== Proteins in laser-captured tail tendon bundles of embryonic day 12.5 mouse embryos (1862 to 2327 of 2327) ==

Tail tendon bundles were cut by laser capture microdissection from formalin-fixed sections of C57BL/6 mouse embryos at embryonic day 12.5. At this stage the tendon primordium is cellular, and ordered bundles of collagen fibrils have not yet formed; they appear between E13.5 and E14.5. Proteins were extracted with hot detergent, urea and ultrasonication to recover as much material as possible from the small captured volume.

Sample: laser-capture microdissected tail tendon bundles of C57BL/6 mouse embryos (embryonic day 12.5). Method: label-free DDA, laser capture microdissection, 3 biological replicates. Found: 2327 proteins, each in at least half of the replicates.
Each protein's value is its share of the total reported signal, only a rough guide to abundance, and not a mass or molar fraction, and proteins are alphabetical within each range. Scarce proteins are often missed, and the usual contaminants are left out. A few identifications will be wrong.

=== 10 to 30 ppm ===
- Adam10 Disintegrin and metalloproteinase domain-containing protein 10
- Adpgk ADP-dependent glucokinase
- Ak3 GTP:AMP phosphotransferase AK3, mitochondrial
- Akr1e2 1,5-anhydro-D-fructose reductase
- Aldh5a1 Succinate-semialdehyde dehydrogenase, mitochondrial
- Aldh6a1 Methylmalonate-semialdehyde/malonate-semialdehyde dehydrogenase [acylating], mitochondrial
- Ampd2 AMP deaminase 2
- Ankrd17 Ankyrin repeat domain-containing protein 17
- Ap3s1 AP-3 complex subunit sigma-1
- Apeh Acylamino-acid-releasing enzyme
- Apoe Apolipoprotein E
- Arhgef1 Rho guanine nucleotide exchange factor 1
- As3mt Arsenite methyltransferase
- Atl3 Atlastin-3
- Atp5mg ATP synthase F(0) complex subunit g, mitochondrial
- Atp6v0a1 V-type proton ATPase 116 kDa subunit a 1
- Atp6v1c1 V-type proton ATPase subunit C 1
- Atp6v1h V-type proton ATPase subunit H
- Bckdha 2-oxoisovalerate dehydrogenase subunit alpha, mitochondrial
- Blvra Biliverdin reductase A
- Bpnt1 3'(2'),5'-bisphosphate nucleotidase 1
- Brd3 Bromodomain-containing protein 3
- Ccnb1 G2/mitotic-specific cyclin-B1
- Cdc42bpb Serine/threonine-protein kinase MRCK beta
- Cdh15 Cadherin-15
- Cdk9 Cyclin-dependent kinase 9
- Cirbp Cold-inducible RNA-binding protein
- Clns1a Methylosome subunit pICln
- Commd3 COMM domain-containing protein 3
- Coro1a Coronin-1A
- Crym Ketimine reductase mu-crystallin
- Ctnnbl1 Beta-catenin-like protein 1
- Cul4a Cullin-4A
- Czib CXXC motif containing zinc binding protein
- Ddah1 N(G),N(G)-dimethylarginine dimethylaminohydrolase 1
- Denr Density-regulated protein
- Dhrs1 Dehydrogenase/reductase SDR family member 1
- Dicer1 Endoribonuclease Dicer
- Dlgap4 Disks large-associated protein 4
- Dnajb6/Dnajb2 DnaJ homolog subfamily B member 6
- Dnajc5 DnaJ homolog subfamily C member 5
- Dusp9 Dual specificity protein phosphatase
- Eci3/Eci2 Enoyl-CoA delta isomerase 3, peroxisomal
- Eif2b1 Translation initiation factor eIF2B subunit alpha
- Eif4g3 Eukaryotic translation initiation factor 4 gamma 3
- Exosc9 Exosome complex component RRP45
- Fads1 Acyl-CoA (8-3)-desaturase
- FAM120A Constitutive coactivator of PPAR-gamma-like protein 1
- Fbxo22 F-box only protein 22
- Fkbp8 Peptidyl-prolyl cis-trans isomerase FKBP8
- Gapvd1 GTPase-activating protein and VPS9 domain-containing protein 1
- Gas1 Growth arrest-specific protein 1
- Get4 Golgi to ER traffic protein 4 homolog
- Glul Glutamine synthetase
- Gna13 Guanine nucleotide-binding protein subunit alpha-13
- Gpd2 Glycerol-3-phosphate dehydrogenase, mitochondrial
- Grpel1 GrpE protein homolog 1, mitochondrial
- Gtf3c2 General transcription factor 3C polypeptide 2
- Hibch 3-hydroxyisobutyryl-CoA hydrolase, mitochondrial
- Hook3 Protein Hook homolog 3
- Hspa1a/Hspa1b Heat shock 70 kDa protein 1A
- Igf1r Insulin-like growth factor 1 receptor
- Ints9 Integrator complex subunit 9
- Iqgap2 Ras GTPase-activating-like protein IQGAP2
- Irf2bp2 Interferon regulatory factor 2-binding protein 2
- Lama3 Laminin subunit alpha-3
- Larp7 La-related protein 7
- Limch1 LIM and calponin homology domains-containing protein 1
- Lsm14a Protein LSM14 homolog A
- Lztfl1 Leucine zipper transcription factor-like protein 1
- Maged1 Melanoma-associated antigen D1
- Mcam Cell surface glycoprotein MUC18
- Mcmbp Mini-chromosome maintenance complex-binding protein
- Mcrip1 Mapk-regulated corepressor-interacting protein 1
- Mettl16 RNA N(6)-adenosine-methyltransferase METTL16
- Mogs Mannosyl-oligosaccharide glucosidase
- Mpst 3-mercaptopyruvate sulfurtransferase
- Mrc2 C-type mannose receptor 2
- Mrpl37 Large ribosomal subunit protein mL37
- Mrpl50 Large ribosomal subunit protein mL50
- Mrps22 Small ribosomal subunit protein mS22
- Mrps23 Small ribosomal subunit protein mS23
- Mrps30 Large ribosomal subunit protein mL65
- Msto1 Protein misato homolog 1
- Mtnd4 NADH-ubiquinone oxidoreductase chain 4
- Nampt Nicotinamide phosphoribosyltransferase
- Nat10 RNA cytidine acetyltransferase
- Ndufa8 NADH dehydrogenase [ubiquinone] 1 alpha subcomplex subunit 8
- Ndufs7 NADH dehydrogenase [ubiquinone] iron-sulfur protein 7, mitochondrial
- Neb Nebulin
- Nexn Nexilin
- Nol9 Polynucleotide 5'-hydroxyl-kinase NOL9
- Nomo1 BOS complex subunit NOMO1
- Nptn Neuroplastin
- Nrp1 Neuropilin-1
- Nrp2 Neuropilin-2
- Nudcd2 NudC domain-containing protein 2
- Nudt4 Diphosphoinositol polyphosphate phosphohydrolase 2
- Nup133 Nuclear pore complex protein Nup133
- Nup43 Nucleoporin Nup43
- Nup50 Nuclear pore complex protein Nup50
- Nup58 Nucleoporin p58/p45
- Opa1 Dynamin-like GTPase OPA1, mitochondrial
- P3h1 Prolyl 3-hydroxylase 1
- P4ha2 Prolyl 4-hydroxylase subunit alpha-2
- Pald1 Paladin
- Pard3 Partitioning defective 3 homolog
- Pcm1 Pericentriolar material 1 protein
- Pcyt1a/Pcyt1b Choline-phosphate cytidylyltransferase A
- Pde6d Retinal rod rhodopsin-sensitive cGMP 3',5'-cyclic phosphodiesterase subunit delta
- Pds5a Sister chromatid cohesion protein PDS5 homolog A
- Pea15 Astrocytic phosphoprotein PEA-15
- Pfdn5 Prefoldin subunit 5
- Pgam2 Phosphoglycerate mutase 2
- Plod3 Multifunctional procollagen lysine hydroxylase and glycosyltransferase LH3
- Plpbp Pyridoxal phosphate homeostasis protein
- Pmpca Mitochondrial-processing peptidase subunit alpha
- Poglut2 Protein O-glucosyltransferase 2
- Pogz Pogo transposable element with ZNF domain
- Polr2g DNA-directed RNA polymerase II subunit RPB7
- Ppil4 Peptidyl-prolyl cis-trans isomerase-like 4
- Ppp2r5d Serine/threonine-protein phosphatase 2A 56 kDa regulatory subunit
- Ppp4r1 Serine/threonine-protein phosphatase 4 regulatory subunit 1
- Pqbp1 Polyglutamine-binding protein 1
- Prkg1 cGMP-dependent protein kinase 1
- Prkra Interferon-inducible double-stranded RNA-dependent protein kinase activator A
- Prph Peripherin
- Ptpn1 Tyrosine-protein phosphatase non-receptor type 1
- Ptprd Receptor-type tyrosine-protein phosphatase delta
- Rbm26 RNA-binding protein 26
- Rheb GTP-binding protein Rheb
- Rhob Rho-related GTP-binding protein RhoB
- Rhot1 Mitochondrial Rho GTPase 1
- Rrp12 RRP12-like protein
- Rubcnl Protein associated with UVRAG as autophagy enhancer
- Scfd1 Sec1 family domain-containing protein 1
- Seh1l Nucleoporin SEH1
- Senp3 Sentrin-specific protease 3
- Septin6 Septin-6
- Sf3b6 Splicing factor 3B subunit 6
- Slc25a13 Electrogenic aspartate/glutamate antiporter SLC25A13, mitochondrial
- Slc7a5 Large neutral amino acids transporter small subunit 1
- Slk STE20-like serine/threonine-protein kinase
- Smad2 Mothers against decapentaplegic homolog 2
- Smarcc2 SWI/SNF complex subunit SMARCC2
- Snap29 Synaptosomal-associated protein 29
- Snap47 Synaptosomal-associated protein 47
- Snx27 Sorting nexin-27
- Sod2 Superoxide dismutase [Mn], mitochondrial
- Sort1 Sortilin
- Spats2 Spermatogenesis-associated serine-rich protein 2
- Ssr4 Translocon-associated protein subunit delta
- Stam2 Signal transducing adapter molecule 2
- Strip1 Striatin-interacting protein 1
- Stx12 Syntaxin-12
- Stx7 Syntaxin-7
- Sumf2 Inactive C-alpha-formylglycine-generating enzyme 2
- Sun2 SUN domain-containing protein 2
- Timeless Protein timeless homolog
- Tmco1 Calcium load-activated calcium channel
- Tubgcp2 Gamma-tubulin complex component 2
- Uba5 Ubiquitin-like modifier-activating enzyme 5
- Ube2r2/Cdc34 Ubiquitin-conjugating enzyme E2 R2
- Ublcp1 Ubiquitin-like domain-containing CTD phosphatase 1
- Ufd1 Ubiquitin recognition factor in ER-associated degradation protein 1
- Wasf2 Actin-binding protein WASF2
- Wdr3 WD repeat-containing protein 3
- Wls Protein wntless homolog
- Xab2 Pre-mRNA-splicing factor SYF1
- Xrcc5 X-ray repair cross-complementing protein 5
- Yif1b Protein YIF1B
- Zc3h4 Zinc finger CCCH domain-containing protein 4
- Zc3hav1l Zinc finger CCCH-type antiviral protein 1-like
- Zcchc3 Zinc finger CCHC domain-containing protein 3
- Zmym2 Zinc finger MYM-type protein 2
- Zmym4 Zinc finger MYM-type protein 4

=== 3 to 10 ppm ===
- 2410002F23Rik RIKEN cDNA 2410002F23 gene
- Aacs Acetoacetyl-CoA synthetase
- Abat 4-aminobutyrate aminotransferase, mitochondrial
- Abcd3 ATP-binding cassette sub-family D member 3
- Abcf3 ATP-binding cassette sub-family F member 3
- Abcg2 Broad substrate specificity ATP-binding cassette transporter ABCG2
- Acad8 Isobutyryl-CoA dehydrogenase, mitochondrial
- Acadsb Short/branched chain specific acyl-CoA dehydrogenase, mitochondrial
- Acbd3 Golgi resident protein GCP60
- Acot7 Cytosolic acyl coenzyme A thioester hydrolase
- Actn3 Alpha-actinin-3
- Adprs ADP-ribosylhydrolase ARH3
- Agap3 Arf-GAP with GTPase, ANK repeat and PH domain-containing protein 3
- Agfg1 Arf-GAP domain and FG repeat-containing protein 1
- Agk Acylglycerol kinase, mitochondrial
- Aip AH receptor-interacting protein
- Akap8 A-kinase anchor protein 8
- Akr1b8 Aldose reductase-related protein 2
- Akt1 RAC-alpha serine/threonine-protein kinase
- Anapc5 Anaphase-promoting complex subunit 5
- Ank2 Ankyrin-2
- Ank3 Ankyrin-3
- Apaf1 Apoptotic protease-activating factor 1
- Appl1 DCC-interacting protein 13-alpha
- Arfgef1/Arfgef2 Brefeldin A-inhibited guanine nucleotide-exchange protein 1
- Armc6 Armadillo repeat-containing protein 6
- Atat1 Alpha-tubulin N-acetyltransferase 1
- Atp1a3/Atp1a2 Sodium/potassium-transporting ATPase subunit alpha-3
- Atp6v1d V-type proton ATPase subunit D
- Bag2 BAG family molecular chaperone regulator 2
- Bicd2 Protein bicaudal D homolog 2
- Bles03 UPF0696 protein C11orf68 homolog
- Bpnt2 Golgi-resident adenosine 3',5'-bisphosphate 3'-phosphatase
- Bud31 Protein BUD31 homolog
- Cadps Calcium-dependent secretion activator 1
- Camk2a Calcium/calmodulin-dependent protein kinase type II subunit alpha
- Capn1 Calpain-1 catalytic subunit
- Carhsp1 Calcium-regulated heat stable protein 1
- Casq2 Calsequestrin-2
- Cavin2 Caveolae-associated protein 2
- Ccdc102a Coiled-coil domain-containing protein 102A
- Ccdc22 Coiled-coil domain-containing protein 22
- Ccdc47 PAT complex subunit CCDC47
- Ccs Copper chaperone for superoxide dismutase
- Cdc40 Pre-mRNA-processing factor 17
- Cdh11 Cadherin-11
- Celf2 CUGBP Elav-like family member 2
- Cep131 Centrosomal protein of 131 kDa
- Cep295 Centrosomal protein of 295 kDa
- Chchd6 MICOS complex subunit Mic25
- Chmp3 Charged multivesicular body protein 3
- Clptm1 Putative lipid scramblase CLPTM1
- Cmas N-acylneuraminate cytidylyltransferase
- Col12a1 Collagen alpha-1(XII) chain
- Col14a1 Collagen alpha-1(XIV) chain
- Col5a1 Collagen alpha-1(V) chain
- Col5a2 Collagen alpha-2(V) chain
- Commd2 COMM domain-containing protein 2
- Coro7 Coronin-7
- Crebbp/Ep300 Histone lysine acetyltransferase CREBBP
- Crtac1 Cartilage acidic protein 1
- Crtap Cartilage-associated protein
- Cryzl1 Quinone oxidoreductase-like protein 1
- Csrp2 Cysteine and glycine-rich protein 2
- Ctps2 CTP synthase 2
- Ctsa Lysosomal protective protein
- Ctsb Cathepsin B
- Cxadr Coxsackievirus and adenovirus receptor homolog
- Cyb5r1 NADH-cytochrome b5 reductase 1
- Cyp20a1 Cytochrome P450 20A1
- Dazap1 DAZ-associated protein 1
- Dcun1d5 DCN1-like protein 5
- Ddx18 ATP-dependent RNA helicase DDX18
- Ddx27 Probable ATP-dependent RNA helicase DDX27
- Ddx47 Probable ATP-dependent RNA helicase DDX47
- Derl1 Derlin-1
- Dhx38 Pre-mRNA-splicing factor ATP-dependent RNA helicase PRP16
- Dido1 Death-inducer obliterator 1
- Dip2b Disco-interacting protein 2 homolog B
- Dnajb1 DnaJ homolog subfamily B member 1
- Dnajc10 DnaJ homolog subfamily C member 10
- Dnm1 Dynamin-1
- Dpp6 A-type potassium channel modulatory protein DPP6
- Dst Dystonin
- Edc3 Enhancer of mRNA-decapping protein 3
- Emc3 ER membrane protein complex subunit 3
- Emc4 ER membrane protein complex subunit 4
- Eml1 Echinoderm microtubule-associated protein-like 1
- Ermp1 Endoplasmic reticulum metallopeptidase 1
- Exosc10 Exosome complex component 10
- Ezr Ezrin
- Fam162a Protein FAM162A
- Far1 Fatty acyl-CoA reductase 1
- Fat4 Protocadherin Fat 4
- Fbn1 Fibrillin-1
- Fbxw8 F-box/WD repeat-containing protein 8
- Fhl1 Four and a half LIM domains protein 1
- Fip1l1 Pre-mRNA 3'-end-processing factor FIP1
- Flot1 Flotillin-1
- Flot2 Flotillin-2
- Fnbp1l Formin-binding protein 1-like
- Frg1 Protein FRG1
- Galnt2 Polypeptide N-acetylgalactosaminyltransferase 2
- Gga2 ADP-ribosylation factor-binding protein GGA2
- Gigyf2 GRB10-interacting GYF protein 2
- Gins4 DNA replication complex GINS protein SLD5
- Gipc1 PDZ domain-containing protein GIPC1
- Gls Glutaminase kidney isoform, mitochondrial
- Gns N-acetylglucosamine-6-sulfatase
- Golga2 Golgin subfamily A member 2
- Gphn Gephyrin
- Gsk3a Glycogen synthase kinase-3 alpha
- Gtf3c4 General transcription factor 3C polypeptide 4
- Hdac3 Histone deacetylase 3
- Heatr3 HEAT repeat-containing protein 3
- Hexim1 Protein HEXIM1
- Hif1an Hypoxia-inducible factor 1-alpha inhibitor
- Hmg20a High mobility group protein 20A
- Hmgcl/Hmgcll1 Hydroxymethylglutaryl-CoA lyase, mitochondrial
- Hpcal1/Hpca Hippocalcin-like protein 1
- Hsd17b11/Hsd17b13 Estradiol 17-beta-dehydrogenase 11
- Hspa12b Heat shock 70 kDa protein 12B
- Impdh1 Inosine-5'-monophosphate dehydrogenase 1
- Ints1 Integrator complex subunit 1
- Ipo11 Importin-11
- Irgq Immunity-related GTPase family Q protein
- Itgav Integrin alpha-V
- Itsn1 Intersectin-1
- Jam3 Junctional adhesion molecule C
- Jmjd6 Bifunctional arginine demethylase and lysyl-hydroxylase JMJD6
- Kank2 KN motif and ankyrin repeat domain-containing protein 2
- Kctd15 BTB/POZ domain-containing protein KCTD15
- Keap1 Kelch-like ECH-associated protein 1
- Kif11 Kinesin-like protein KIF11
- Kif15 Kinesin-like protein KIF15
- Kifc1 Kinesin-like protein KIFC1
- Kpna4 Importin subunit alpha-3
- L1cam Neural cell adhesion molecule L1
- Ldb1 LIM domain-binding protein 1
- Leo1 RNA polymerase-associated protein LEO1
- Lman2l VIP36-like protein
- Lum Lumican
- Mad1l1 Mitotic spindle assembly checkpoint protein MAD1
- Map1a Microtubule-associated protein 1A
- Map2 Microtubule-associated protein 2
- Mapkapk3/Mapkapk2/Tssk3/… MAP kinase-activated protein kinase 3
- Mark2 Serine/threonine-protein kinase MARK2
- Mdn1 Midasin
- Med17 Mediator of RNA polymerase II transcription subunit 17
- Med30 Mediator of RNA polymerase II transcription subunit 30
- Mia3 Transport and Golgi organization protein 1 homolog
- Mix23 Protein MIX23
- Mrpl22 Large ribosomal subunit protein uL22m
- Mrpl39 Large ribosomal subunit protein mL39
- Mtx1 Metaxin-1
- Mxra7 Matrix-remodeling-associated protein 7
- Myo1c Unconventional myosin-Ic
- Myot Myotilin
- Ncln BOS complex subunit NCLN
- Ndufs4 NADH dehydrogenase [ubiquinone] iron-sulfur protein 4, mitochondrial
- Ndufs5 NADH dehydrogenase [ubiquinone] iron-sulfur protein 5
- Necap1 Adaptin ear-binding coat-associated protein 1
- Nelfb Negative elongation factor B
- Ngfr Tumor necrosis factor receptor superfamily member 16
- Nid1 Nidogen-1
- Nipsnap3b Protein NipSnap homolog 3B
- Nme4 Nucleoside diphosphate kinase, mitochondrial
- Nsdhl Sterol-4-alpha-carboxylate 3-dehydrogenase, decarboxylating
- Nudt11/Nudt10 Diphosphoinositol polyphosphate phosphohydrolase 3-beta
- Nup188 Nucleoporin NUP188
- Nup37 Nucleoporin Nup37
- Nvl Nuclear valosin-containing protein-like
- Ociad1 OCIA domain-containing protein 1
- Osgep tRNA N6-adenosine threonylcarbamoyltransferase
- P3h3 Prolyl 3-hydroxylase 3
- P3h4 Endoplasmic reticulum protein SC65
- Pacs1 Phosphofurin acidic cluster sorting protein 1
- Pakap PALM2-AKAP2 fusion protein
- Pals2 Protein PALS2
- Pcbp4 Poly(rC)-binding protein 4
- Pcolce Procollagen C-endopeptidase enhancer 1
- Pdcl Phosducin-like protein
- Pdhx Pyruvate dehydrogenase protein X component, mitochondrial
- Pdia5 Protein disulfide-isomerase A5
- Pdlim7 PDZ and LIM domain protein 7
- Phf2 Lysine-specific demethylase PHF2
- Phldb1 Pleckstrin homology-like domain family B member 1
- Pkn2 Serine/threonine-protein kinase N2
- Plcb3 1-phosphatidylinositol 4,5-bisphosphate phosphodiesterase beta-3
- Plcd1 1-phosphatidylinositol 4,5-bisphosphate phosphodiesterase delta-1
- Pld3 5'-3' exonuclease PLD3
- Plod1 Procollagen-lysine,2-oxoglutarate 5-dioxygenase 1
- Plxna3/Plxna1/Plxna2 Plexin-A3
- Pofut1 GDP-fucose protein O-fucosyltransferase 1
- Ppfia1 Ppfia1 protein
- Ppm1f Protein phosphatase 1F
- Ppp1r10 Serine/threonine-protein phosphatase 1 regulatory subunit 10
- Ppp1r8 Nuclear inhibitor of protein phosphatase 1
- Prim1 DNA primase small subunit
- Prkaa1/Prkaa2 5'-AMP-activated protein kinase catalytic subunit alpha-1
- Prpf38b Pre-mRNA-splicing factor 38B
- Prrc2b Protein PRRC2B
- Prrx1/Prrx2 Paired mesoderm homeobox protein 1
- Prune1 Exopolyphosphatase PRUNE1
- Psap Prosaposin
- Psme4 Proteasome activator complex subunit 4
- Ptgr1 Prostaglandin reductase 1
- Ptpn12 Tyrosine-protein phosphatase non-receptor type 12
- Ptpn9 Tyrosine-protein phosphatase non-receptor type 9
- Ptrh2 Peptidyl-tRNA hydrolase 2, mitochondrial
- Pum3 Pumilio homolog 3
- Q6PIU9 Uncharacterized protein FLJ45252 homolog
- Rab34 Ras-related protein Rab-34
- Rab6b Ras-related protein Rab-6B
- Rad50 DNA repair protein RAD50
- Ralb Ras-related protein Ral-B
- Rbbp5 Retinoblastoma-binding protein 5
- Rbm24/Rbm38 RNA-binding protein 24
- Rbm6 RNA binding motif protein 6
- Ric8a/Ric8b Chaperone Ric-8A
- Rilpl1/Rilpl2 RILP-like protein 1
- Rnf214 RING finger protein 214
- Rnf40 E3 ubiquitin-protein ligase BRE1B
- Rnpep Aminopeptidase B
- Rps6ka1 Ribosomal protein S6 kinase alpha-1
- Rwdd4 RWD domain-containing protein 4
- Scaf1 Splicing factor, arginine/serine-rich 19
- Scamp3 Secretory carrier-associated membrane protein 3
- Sec24b SEC24 homolog B, COPII coat complex component
- Sel1l Protein sel-1 homolog 1
- Shoc2 Leucine-rich repeat protein SHOC-2
- Slc12a2 Solute carrier family 12 member 2
- Sltm SAFB-like transcription modulator
- Smarcd2 SWI/SNF-related matrix-associated actin-dependent regulator of chromatin subfamily D member 2
- Smarcd3 SWI/SNF-related matrix-associated actin-dependent regulator of chromatin subfamily D member 3
- Smyd1 Histone-lysine N-methyltransferase Smyd1
- Snap25 Synaptosomal-associated protein 25
- Spon1 Spondin-1
- Stk26/Stk25/Stk24 Serine/threonine-protein kinase 26
- Strbp Spermatid perinuclear RNA-binding protein
- Swap70 Switch-associated protein 70
- Sympk Symplekin
- Tcaf1 TRPM8 channel-associated factor 1
- Tead1 Transcriptional enhancer factor TEF-1
- Tex10 Testis-expressed protein 10
- Tfip11 Tuftelin-interacting protein 11
- Thoc7 THO complex subunit 7 homolog
- Timm8b Mitochondrial import inner membrane translocase subunit Tim8 B
- Tle1 Transducin-like enhancer protein 1
- Tmx1 Thioredoxin-related transmembrane protein 1
- Tmx2 Thioredoxin-related transmembrane protein 2
- Tns3 Tensin-3
- Tor1aip1 Torsin-1A-interacting protein 1
- Trim2 Tripartite motif-containing protein 2
- Trmt1 tRNA (guanine(26)-N(2))-dimethyltransferase
- Trmt2a tRNA (uracil-5-)-methyltransferase homolog A
- Trrap Transformation/transcription domain-associated protein
- Ttr Transthyretin
- Uba3 NEDD8-activating enzyme E1 catalytic subunit
- Ube2h Ubiquitin-conjugating enzyme E2 H
- Unc45a Protein unc-45 homolog A
- Uqcrh Cytochrome b-c1 complex subunit 6, mitochondrial
- Utrn Utrophin
- Vps4a Vacuolar protein sorting-associated protein 4A
- Vti1b Vesicle transport through interaction with t-SNAREs homolog 1B
- Vwa5a von Willebrand factor A domain-containing protein 5A
- Wdr12 Ribosome biogenesis protein WDR12
- Wdr26 WD repeat-containing protein 26
- Wdr37 WD repeat-containing protein 37
- Wnk1/Wnk4 Serine/threonine-protein kinase WNK1
- Xrn1 5'-3' exoribonuclease 1
- Yme1l1 ATP-dependent zinc metalloprotease YME1L1
- Zc3h14 Zinc finger CCCH domain-containing protein 14
- Zeb1 Zinc finger E-box-binding homeobox 1
- Zpr1 Zinc finger protein ZPR1
- Zw10 Centromere/kinetochore protein zw10 homolog

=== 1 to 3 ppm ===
- Apoa4 Apolipoprotein A-IV
- Ddx54 ATP-dependent RNA helicase DDX54
- Dnajc3 DnaJ homolog subfamily C member 3
- Eea1 Early endosome antigen 1
- Fam98a Protein FAM98A
- Golga7 Golgin subfamily A member 7
- Hsdl1 Inactive hydroxysteroid dehydrogenase-like protein 1
- Pkn1 Serine/threonine-protein kinase N1
- Prkar2b cAMP-dependent protein kinase type II-beta regulatory subunit
- Prkcd Protein kinase C delta type
- Rbm42 RNA-binding protein 42
- Slc39a10 Zinc transporter ZIP10
- Thsd7a Thrombospondin type-1 domain-containing protein 7A
- Tmtc3 Protein O-mannosyl-transferase TMTC3